# Amino acids and redox cofactors in anaerobically growing Escherichia coli K-12 MG1655

Wild-type Escherichia coli K-12 MG1655 was grown without oxygen in a bioreactor on M9 minimal medium with glucose as the sole carbon source, and cells were harvested in exponential growth. Metabolites were extracted with methanol, chloroform and water, spiked with a 13C-labelled internal standard, and measured by hydrophilic-interaction liquid chromatography and mass spectrometry in positive ion mode. The panel is targeted, covering most proteinogenic amino acids, GABA and the cofactors NAD+ and NADPH.

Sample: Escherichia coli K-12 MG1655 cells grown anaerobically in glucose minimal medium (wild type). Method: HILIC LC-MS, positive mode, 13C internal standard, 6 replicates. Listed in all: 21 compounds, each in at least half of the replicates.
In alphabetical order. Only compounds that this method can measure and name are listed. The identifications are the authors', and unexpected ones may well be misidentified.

• Alanine
• Arginine
• Asparagine
• Aspartic acid
• GABA
• Glutamic acid
• Glutamine
• Glycine
• Histidine
• Leucine
• Lysine
• Methionine
• NAD+
• NADPH
• Phenylalanine
• Proline
• Serine
• Threonine
• Tryptophan
• Tyrosine
• Valine

This is a short, pre-selected panel, not a survey of the whole metabolome, and its entries are listed without ranking. The six replicates are three biological cultures each measured twice, so they are not six independent samples.